**Rnf25 Ring finger protein 25 in Rattus norvegicus [D3ZQ26]**

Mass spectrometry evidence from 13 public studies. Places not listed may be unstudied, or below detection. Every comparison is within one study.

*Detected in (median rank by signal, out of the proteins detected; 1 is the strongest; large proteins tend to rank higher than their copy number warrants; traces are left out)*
• right atrium | rank 1400 of 5700 (1 study)
• right ventricle | rank 1400 of 5300 (1 study)
• heart primordium | rank 1900 of 7200 (1 study)
• left atrium | rank 1700 of 5600 (1 study)
• trigeminal ganglion | rank 1700 of 4800 (1 study)
• left ventricle | rank 1800 of 5400 (1 study)
• neurointermediate lobe of pituitary | rank 3300 of 7400 (2 studies, 3200 to 3300)
• cerebellar white matter | rank 3200 of 4900 (1 study)
• spinal cord | rank 4000 of 7100 (1 study)
• NR8383 cells | rank 3700 of 6000 (1 study)
• frontal cortex | rank 3900 of 6700 (1 study)
• primitive heart tube | rank 4300 of 7100 (1 study)
• cultured neuronal cells | rank 4200 of 6300 (1 study)
• hippocampus | rank 5300 of 8500 (2 studies, 5000 to 5600)
• INS-1E cells | rank 7100 of 10000 (1 study)